Title: SAUSA300_1321 (Bacilliredoxin SAUSA300_1321) in Staphylococcus aureus

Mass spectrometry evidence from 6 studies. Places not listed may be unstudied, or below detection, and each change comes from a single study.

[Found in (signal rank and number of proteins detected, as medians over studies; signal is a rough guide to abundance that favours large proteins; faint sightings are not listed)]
• cultured cells; no. 470 of 1400 (6 studies, 320 to 690)

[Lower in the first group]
• secreted proteins from Staphylococcus aureus USA300 LAC cultures grown in TSB | 6 h vs 3 h of growth | 1.9x (n=4)
• Staphylococcus aureus JE2 (MRSA) cultures grown on agar | growth in milk vs growth on BHI | 2.8x (n=5)
• Staphylococcus aureus JE2 (MRSA) cultures grown on agar | growth in milk vs growth on bovine serum | 1.8x (n=5)